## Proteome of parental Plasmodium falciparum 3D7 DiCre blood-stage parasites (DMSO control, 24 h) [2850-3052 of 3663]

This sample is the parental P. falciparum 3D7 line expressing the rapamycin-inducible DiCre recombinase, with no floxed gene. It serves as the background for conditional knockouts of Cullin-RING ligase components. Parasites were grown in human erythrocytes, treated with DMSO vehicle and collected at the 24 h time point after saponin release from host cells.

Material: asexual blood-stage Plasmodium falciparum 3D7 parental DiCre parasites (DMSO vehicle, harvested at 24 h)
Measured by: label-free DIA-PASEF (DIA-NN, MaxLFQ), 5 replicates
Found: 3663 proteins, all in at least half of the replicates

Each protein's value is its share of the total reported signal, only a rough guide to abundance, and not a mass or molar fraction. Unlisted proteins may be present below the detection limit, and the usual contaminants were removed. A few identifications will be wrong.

| gene name | accession | name | amount (ppm) | found in |
| --- | --- | --- | --- | --- |
| PF3D7_1449900 | Q8IKX6 | Uncharacterized protein | 16 | 5/5 |
| PF3D7_1339900 | A0A5K1K993 | ABC transporter B family member 5, putative | 16 | 5/5 |
| PF3D7_0526600 | Q8I3J9 | Uncharacterized protein | 16 | 4/5 |
| PF3D7_0920400 | Q8I2U9 | Uncharacterized protein | 16 | 5/5 |
| PF3D7_0726300 | Q8IBJ3 | DNA mismatch repair protein PMS1, putative | 16 | 5/5 |
| PF3D7_0620400 | C6KT44 | Merozoite surface protein 10 | 16 | 5/5 |
| PF3D7_1214900 | Q8I5Q7 | Uncharacterized protein | 16 | 5/5 |
| PF3D7_1331100 | C0H5F0 | DNA polymerase theta, putative | 16 | 5/5 |
| PF3D7_0715300 | A0A143ZZT8 | Calcium/calmodulin-dependent protein kinase, putative | 16 | 5/5 |
| Q8ILY1 | Q8ILY1 |  | 16 | 5/5 |
| PF3D7_1450300 | Q8IKX3 | NADPH--cytochrome P450 reductase, putative | 16 | 5/5 |
| PF3D7_1465300 | Q8IKI5 | ribonuclease Z | 16 | 5/5 |
| PF3D7_0914100 | C0H536 | Uncharacterized protein | 16 | 5/5 |
| PF3D7_0608000 | C6KSS8 | methylated diphthine methylhydrolase | 16 | 5/5 |
| PF3D7_1429100 | Q8ILH3 | Apicoplast ribosomal protein L15, putative | 16 | 5/5 |
| PF3D7_1245400 | Q8I4X7 | 50S ribosomal protein L3, mitochondrial, putative | 16 | 5/5 |
| PF3D7_1321900 | Q8IE97 | Uncharacterized protein | 16 | 5/5 |
| PF3D7_0713900 | C0H4M8 | Uncharacterized protein | 16 | 5/5 |
| PF3D7_1248800 | Q8I4U6 | Uncharacterized protein | 16 | 5/5 |
| PF3D7_1223600 | Q8I5I1 | Uncharacterized protein PF3D7_1223600 | 16 | 5/5 |
| PF3D7_1326500 | A0A5K1K847 | Uncharacterized protein | 16 | 5/5 |
| PF3D7_0622900 | C6KT65 | AP2 domain transcription factor AP2Tel | 16 | 5/5 |
| PF3D7_1252800 | Q8I4Q8 | Plasmodium RESA N-terminal domain-containing protein | 16 | 5/5 |
| PF3D7_1411900 | Q8ILX6 | P1/s1 nuclease, putative | 16 | 5/5 |
| PF3D7_1201800 | Q8I627 | Cytochrome c oxidase assembly protein COX19, putative | 16 | 5/5 |
| PF3D7_1475200 | Q8IK86 | Helicase-associated domain-containing protein | 16 | 5/5 |
| PF3D7_0111000 | Q8I235 | Kinesin-like protein KIN-8B | 16 | 5/5 |
| PF3D7_1004800 | Q8IJY9 | ADP/ATP carrier protein, putative | 16 | 5/5 |
| PF3D7_1414700 | Q8ILU9 | ubiquitinyl hydrolase 1 | 16 | 5/5 |
| PF3D7_0424200 | C0H496 | Reticulocyte binding protein homologue 4 | 16 | 5/5 |
| PF3D7_1029300 | Q8IJB2 | Uncharacterized protein | 16 | 5/5 |
| PF3D7_1369600 | A0A5K1K942 | Uncharacterized protein | 16 | 5/5 |
| PF3D7_1119100 | Q8IIH6 | tRNA (guanine(9)-N(1))-methyltransferase | 16 | 5/5 |
| PF3D7_0105300 | Q8I288 | Cyclase-associated protein | 16 | 5/5 |
| PF3D7_1454100 | Q8I718 | tRNA-intron lyase | 16 | 5/5 |
| PF3D7_0418100 | Q8I1Q6 | Protein SOC1, putative | 16 | 5/5 |
| PF3D7_0511700 | Q8I3Y9 | EKC/KEOPS complex subunit CGI121 | 16 | 5/5 |
| PF3D7_1248500 | Q8I4U9 | Bax inhibitor 1, putative | 16 | 5/5 |
| PF3D7_0722000 | Q8IBN2 | RanBP2-type domain-containing protein | 16 | 5/5 |
| PF3D7_0906700 | C0H521 | Leucine-rich repeat protein | 16 | 5/5 |
| PF3D7_0313400 | O77339 | ATPase AAA-type core domain-containing protein | 15 | 5/5 |
| PF3D7_0527300 | Q8I3J2 | Methionine aminopeptidase | 15 | 5/5 |
| PF3D7_0928700 | Q8I2M2 | Uncharacterized protein | 15 | 5/5 |
| PFS12P | C6KSX1 | Surface protein P12p | 15 | 5/5 |
| Sir2B | Q8IKW2 | NAD-dependent protein deacetylase Sir2B | 15 | 5/5 |
| PF3D7_1425800 | Q8ILK5 | Uncharacterized protein | 15 | 5/5 |
| PF3D7_1121300 | Q8IIF4 | Tyrosine kinase-like protein | 15 | 5/5 |
| PF3D7_0515900 | Q8I3U9 | NLI interacting factor-like phosphatase, putative | 15 | 5/5 |
| PF3D7_0823000 | Q8IB64 | Serine/threonine protein kinase VPS15, putative | 15 | 5/5 |
| PF3D7_1459300 | Q8IKN8 | OPA3-like protein, putative | 15 | 3/5 |
| PF3D7_1134300 | Q8II21 | Uncharacterized protein | 15 | 5/5 |
| PF3D7_0528600 | C0H4G5 | Uncharacterized protein | 15 | 5/5 |
| PF3D7_0817200 | Q8IB08 | Uncharacterized protein | 15 | 5/5 |
| PF3D7_1312100 | Q8IEK0 | GYF domain-containing protein, putative | 15 | 5/5 |
| PF3D7_1449600 | Q8IKX9 | Uncharacterized protein | 15 | 5/5 |
| PF3D7_0215100 | Q8I660 | RING-type E3 ubiquitin transferase | 15 | 5/5 |
| PF3D7_0730400 | Q8IBF5 | IMP1-like protein, putative | 15 | 5/5 |
| PF3D7_0506500 | C0H4C9 | Uncharacterized protein | 15 | 5/5 |
| PF3D7_1127300 | Q8II90 | tRNA (guanine-N(7)-)-methyltransferase | 15 | 5/5 |
| PF3D7_1012100 | Q8IJS4 | Uncharacterized protein | 15 | 5/5 |
| PF3D7_1362700 | C0H5K2 | Uncharacterized protein | 15 | 4/5 |
| PF3D7_1436700 | Q8IL99 | Uncharacterized protein | 15 | 5/5 |
| PF3D7_1211500 | Q8I5T6 | Mitochondrial ribosomal protein S18, putative | 15 | 5/5 |
| PF3D7_0617300 | C6KT14 | RRM domain-containing protein | 15 | 5/5 |
| PF3D7_1111800 | Q8IIP5 | Peptidyl-prolyl cis-trans isomerase, putative | 15 | 5/5 |
| PF3D7_0312100 | O77347 | RING-type E3 ubiquitin transferase | 15 | 5/5 |
| PF3D7_1457600 | Q8IKQ4 | Uncharacterized protein | 15 | 5/5 |
| PF3D7_1133300 | Q8II31 | LEM3/CDC50 family protein, putative | 15 | 5/5 |
| PF3D7_1328000 | A0A5K1K950 | Inner centromere protein ARK-binding domain-containing protein | 15 | 5/5 |
| PF3D7_1363500 | A0A5K1K929 | CCR4 domain-containing protein 2, putative | 15 | 5/5 |
| PF3D7_1474300 | Q8IK95 | DNA repair metallo-beta-lactamase protein, putative | 15 | 5/5 |
| PF3D7_1422200 | Q8ILN0 | Uncharacterized protein | 15 | 5/5 |
| PF3D7_0936100 | Q8I2F9 | Early transcribed membrane protein | 15 | 5/5 |
| PF3D7_1322800 | A0A5K1K836 | Uncharacterized protein | 15 | 5/5 |
| PF3D7_0610000 | C6KSU7 | 50S ribosomal protein L19, chloroplastic | 15 | 5/5 |
| PF3D7_1311700 | Q8I6T6 | Cytochrome c, putative | 15 | 4/5 |
| SETVS | Q8IE95 | Variant-silencing SET domain-containing protein | 15 | 5/5 |
| PF3D7_0918800 | Q8I2W5 | Dihydrouridine synthase, putative | 15 | 5/5 |
| PF3D7_1031800 | Q8IJ87 | Uncharacterized protein | 15 | 5/5 |
| PF3D7_0212200 | O96202 | Ribosomal protein L12, mitochondrial, putative | 15 | 4/5 |
| PF3D7_0713800 | Q8IBV9 | Negative elongation factor A, putative | 15 | 5/5 |
| SUB2 | Q8IHZ5 | Subtilisin-like protease 2 | 15 | 5/5 |
| PF3D7_0705600 | C0H4K7 | RNA helicase, putative | 15 | 5/5 |
| PF3D7_0915300 | Q8I2Z9 | Heptatricopeptide repeat-containing protein, putative | 15 | 5/5 |
| PF3D7_0920500 | Q8I2U8 | ADP-ribosylation factor, putative | 15 | 5/5 |
| PF3D7_0626600 | C6KTA2 | Uncharacterized protein | 15 | 5/5 |
| PF3D7_1343500 | A0A5K1K8C4 | Uncharacterized protein | 15 | 5/5 |
| PF3D7_0910600 | Q8I346 | SNARE protein | 15 | 5/5 |
| PF3D7_1244700 | Q8I4Y4 | Uncharacterized protein | 15 | 3/5 |
| PF3D7_1233400 | A0A144A1C7 | Uncharacterized protein | 15 | 5/5 |
| PF3D7_0401600.2 | A0A143ZXC7 | Rifin | 15 | 4/5 |
| PF3D7_1415200 | Q8ILU4 | DNA-directed RNA polymerases I and III subunit RPAC2, putative | 15 | 5/5 |
| PF3D7_1210400 | Q8I5U5 | General transcription factor 3C polypeptide 5, putative | 15 | 5/5 |
| PF3D7_1033000 | Q8IJ78 | Heptatricopeptide repeat-containing protein HPR1, putative | 15 | 5/5 |
| PF3D7_1205000 | Q8I5Z5 | Uncharacterized protein PF3D7_1205000 | 15 | 5/5 |
| PF3D7_1032300 | Q8IJ84 | Uncharacterized protein | 15 | 4/5 |
| PF3D7_1451300 | Q8IKW3 | E3 SUMO-protein ligase NSE2, putative | 15 | 5/5 |
| PF3D7_1233100 | Q8I591 | Protein FAM32A | 15 | 3/5 |
| PF3D7_0101800 | Q8I2C0 | Stevor | 15 | 5/5 |
| PF3D7_1146600 | Q8IHQ2 | Oocyst rupture protein 1, putative | 15 | 5/5 |
| PF3D7_1227400 | Q8I5E4 | Poly(A) RNA polymerase mitochondrial-like central palm domain-containing protein | 14 | 5/5 |
| PF3D7_1365000 | A0A5K1K8X0 | Nuclear speckle splicing regulatory protein 1 N-terminal domain-containing protein | 14 | 5/5 |
| PF3D7_0407700 | Q9U0K9 | Uncharacterized protein | 14 | 5/5 |
| PF3D7_1425400 | Q8ILK9 | DEAD/DEAH box helicase, putative | 14 | 5/5 |
| PF3D7_0411800 | Q9U0H2 | Uncharacterized protein | 14 | 5/5 |
| PF3D7_0714300 | Q8IBV4 | protein S-acyltransferase | 14 | 5/5 |
| PF3D7_1247500 | Q8I4V7 | non-specific serine/threonine protein kinase | 14 | 5/5 |
| PF3D7_1246600 | Q8I4W6 | Pre-mRNA-splicing factor CWC26, putative | 14 | 5/5 |
| PF3D7_1450200 | C6S3J2 | Uncharacterized protein | 14 | 5/5 |
| PF3D7_1459200 | Q8IKN9 | WD repeat-containing protein, putative | 14 | 5/5 |
| PF3D7_0723300 | Q8IBM0 | Uncharacterized protein | 14 | 5/5 |
| PF3D7_0732200 | Q8IBE4 | Rifin | 14 | 5/5 |
| PF3D7_1108900 | Q8IIR4 | Tetratricopeptide repeat protein, putative | 14 | 5/5 |
| PF3D7_0505400 | Q8I448 | Uncharacterized protein | 14 | 5/5 |
| PF3D7_1443000 | Q8IL41 | Serine/threonine protein kinase | 14 | 5/5 |
| PF3D7_0522400 | C0H4F8 | Chorein N-terminal domain-containing protein | 14 | 5/5 |
| PF3D7_0806300 | C0H4S2 | Ferlin-like protein, putative | 14 | 5/5 |
| PF3D7_1236800 | Q8I555 | Protein-S-isoprenylcysteine O-methyltransferase | 14 | 4/5 |
| PF3D7_0408900.2 | A0A143ZW87 | tRNA N6-adenosine threonylcarbamoyltransferase | 14 | 5/5 |
| PF3D7_0727700 | Q8IBI0 | Uncharacterized protein | 14 | 5/5 |
| RH1 | P86148 | Reticulocyte-binding protein homolog 1 | 14 | 5/5 |
| PF3D7_1225900 | Q8I5F8 | Uncharacterized protein | 14 | 5/5 |
| PF3D7_0304100 | O97229 | Inner membrane complex protein 1e, putative | 14 | 5/5 |
| PF3D7_1333500 | Q8IDZ3 | Uncharacterized protein | 14 | 5/5 |
| PF3D7_0612600 | C6KSW9 | Cytoplasmic tRNA 2-thiolation protein 1 | 14 | 5/5 |
| PF3D7_1422100 | Q8ILN1 | Large ribosomal subunit protein bL21m | 14 | 5/5 |
| PF3D7_1303700 | Q8IES8 | Tetratricopeptide repeat protein, putative | 14 | 5/5 |
| PF3D7_1308000 | C0H5A5 | Uncharacterized protein | 14 | 5/5 |
| PF3D7_1455900 | C6S3J5 | Polyprenol reductase, putative | 14 | 4/5 |
| PF3D7_0408100 | Q9U0K5 | Uncharacterized protein | 14 | 5/5 |
| PF3D7_0813100 | Q8IAW6 | Uncharacterized protein | 14 | 5/5 |
| PF3D7_1414900 | Q8ILU7 | ATP-dependent protease, putative | 14 | 5/5 |
| PF3D7_1235400 | Q8I568 | TetQ family GTPase, putative | 14 | 5/5 |
| PF3D7_1306700 | Q8IEP8 | Uncharacterized protein | 14 | 5/5 |
| PF3D7_0936200 | Q8I2F8 | Plasmodium RESA N-terminal domain-containing protein | 14 | 5/5 |
| PF3D7_0216200 | O96240 | DNA/RNA-binding protein Alba-like domain-containing protein | 14 | 5/5 |
| PF3D7_0220700 | Q8I653 | Exported protein (Hyp9) | 14 | 5/5 |
| PF3D7_0815000 | C0Z3M4 | Selenoprotein | 14 | 5/5 |
| PF3D7_0307800 | O77318 | PDZ domain-containing protein | 14 | 5/5 |
| PF3D7_1221800 | Q8I5J5 | Uncharacterized protein | 14 | 5/5 |
| PF3D7_1112600 | Q8IIN7 | ATPase, putative | 14 | 4/5 |
| PF3D7_0921700 | Q8I2T6 | Uncharacterized protein | 14 | 5/5 |
| PF3D7_1343400 | Q8IDQ5 | DNA repair protein RAD5, putative | 14 | 5/5 |
| PF3D7_0314700 | O97260 | RING-type E3 ubiquitin transferase | 14 | 5/5 |
| PF3D7_0920000 | C0H545 | Elongation of fatty acids protein | 14 | 4/5 |
| PF3D7_1325900 | A0A5K1K8R5 | Uncharacterized protein | 14 | 5/5 |
| PF3D7_0618100 | C6KT21 | Uncharacterized protein | 14 | 5/5 |
| PF3D7_1255100 | Q8I4N6 | Rifin | 14 | 5/5 |
| PF3D7_1001400 | Q8IK22 | Exported lipase 1 | 13 | 5/5 |
| pTKL | Q8IIT5 | Inactive protein tyrosine kinase pTKL | 13 | 5/5 |
| PF3D7_0203300 | O96136 | ERCC1 nucleotide excision repair protein, putative | 13 | 5/5 |
| PF3D7_1226500 | Q8I5F2 | Heptatricopeptide repeat and RAP domain-containing protein, putative | 13 | 5/5 |
| PF3D7_1251600 | Q8I4R8 | Uncharacterized protein | 13 | 5/5 |
| PF3D7_0309200 | O77328 | Aurora kinase | 13 | 5/5 |
| PF3D7_1327300 | A0A5K1K8E0 | Uncharacterized protein | 13 | 5/5 |
| PF3D7_1321100 | C0H5C8 | Protein kinase domain-containing protein | 13 | 5/5 |
| PF3D7_1344900 | A0A5K1K8J8 | Uncharacterized protein | 13 | 5/5 |
| PF3D7_0401900 | Q8I0V8 | Acyl-CoA synthetase | 13 | 5/5 |
| PF3D7_0319100 | O77367 | E3 ubiquitin-protein ligase RBX1, putative | 13 | 5/5 |
| PF3D7_1441000 | Q8IL60 | Cytoplasmic tRNA 2-thiolation protein 2, putative | 13 | 5/5 |
| PF3D7_0620300 | C6KT43 | Uncharacterized protein | 13 | 5/5 |
| PF3D7_1244400 | Q8I4Y7 | RNA-binding protein, putative | 13 | 5/5 |
| COQ4 | Q8IIP1 | Ubiquinone biosynthesis protein COQ4 homolog, mitochondrial | 13 | 5/5 |
| PF3D7_0603700 | C6KSN5 | phenylalanine--tRNA ligase | 13 | 5/5 |
| PF3D7_1123200 | Q8IID1 | Leucine-rich repeat protein | 13 | 5/5 |
| PF3D7_1015700.1 | C6S3C6 | Tubulin binding cofactor c, putative | 13 | 5/5 |
| FD | Q8IED5 | Ferredoxin, apicoplast | 13 | 5/5 |
| PF3D7_1320500 | C0H5C6 | SNARE protein, putative | 13 | 5/5 |
| PF3D7_1308500 | Q8IEN0 | Uncharacterized protein | 13 | 5/5 |
| PF3D7_1303100 | Q8IET4 | Methyltransferase, putative | 13 | 5/5 |
| PF3D7_0206500 | O96158 | Uncharacterized protein | 13 | 5/5 |
| PF3D7_1208800 | Q8I5W0 | Zinc finger protein, putative | 13 | 5/5 |
| PF3D7_0524100 | Q8I3M4 | Uncharacterized protein | 13 | 5/5 |
| PF3D7_0817600 | Q8IB11 | Uncharacterized protein | 13 | 5/5 |
| PF3D7_1224100 | Q8I5H6 | Uncharacterized protein | 13 | 5/5 |
| PF3D7_1202400 | Q8I621 | Peptidyl-prolyl cis-trans isomerase | 13 | 5/5 |
| PF3D7_1449400 | Q8IKY1 | Crossover junction endonuclease MUS81 | 13 | 5/5 |
| PF3D7_0107700 | B9ZSI6 | Dolichyl-diphosphooligosaccharide--protein glycosyltransferase subunit OST3/OST6, putative | 13 | 5/5 |
| PF3D7_1324500 | Q8IE72 | DEAD box helicase, putative | 13 | 5/5 |
| PF3D7_1437500 | Q8IL91 | YrhK domain-containing protein | 13 | 5/5 |
| PF3D7_1005900 | Q8IJY1 | UOS2 protein | 13 | 5/5 |
| PF3D7_1149100.2 | A0A144A0F5 | Uncharacterized protein | 13 | 5/5 |
| MCA3 | Q8ILT4 | Metacaspase-3 | 13 | 5/5 |
| PF3D7_1341600 | Q8IDS3 | Mannosyltransferase | 13 | 5/5 |
| PF3D7_1473900 | Q8IK99 | FMR1-interacting protein 1 conserved domain-containing protein | 13 | 5/5 |
| PF3D7_1450600 | Q8IKX0 | S-adenosylmethionine-dependent methyltransferase, putative | 13 | 5/5 |
| PF3D7_1338600 | A0A5K1K898 | Uncharacterized protein | 13 | 5/5 |
| PF3D7_0708000 | C0H4M2 | Cytoskeleton associated protein, putative | 13 | 5/5 |
| PF3D7_1230600 | Q8I5B4 | Sun-family protein, putative | 13 | 5/5 |
| PF3D7_1142300 | Q8IHU2 | Uncharacterized protein | 13 | 5/5 |
| PF3D7_0615300 | C6KSZ4 | GPI-anchored wall transfer protein 1, putative | 13 | 5/5 |
| Isd11 | Q8IEK7 | Protein Isd11 | 13 | 5/5 |
| PF3D7_1236900 | Q8I554 | Uncharacterized protein | 13 | 5/5 |
| PF3D7_1430900 | Q8I6V2 | Cytochrome c oxidase polypeptide II | 13 | 5/5 |
| PFS230 | P68874 | Gametocyte surface protein P230 | 13 | 5/5 |
| PF3D7_0403400 | C0H487 | C2H2-type domain-containing protein | 13 | 5/5 |
| PF3D7_1207600 | Q8I0X4 | tRNA dimethylallyltransferase | 13 | 5/5 |
| PF3D7_0403500 | Q8I1Z5 | ubiquitinyl hydrolase 1 | 13 | 5/5 |
| PF3D7_1405700 | Q8IM37 | RING zinc finger protein, putative | 13 | 5/5 |
| PF3D7_0804300 | Q8IAN9 | Zinc finger protein, putative | 13 | 5/5 |
| PF3D7_1034500 | Q8IJ65 | Uncharacterized protein | 13 | 5/5 |
| PF3D7_1136700.1 | Q8IHZ7 | Uncharacterized protein | 13 | 5/5 |
| PF3D7_0316200 | O77393 | Uncharacterized protein | 13 | 5/5 |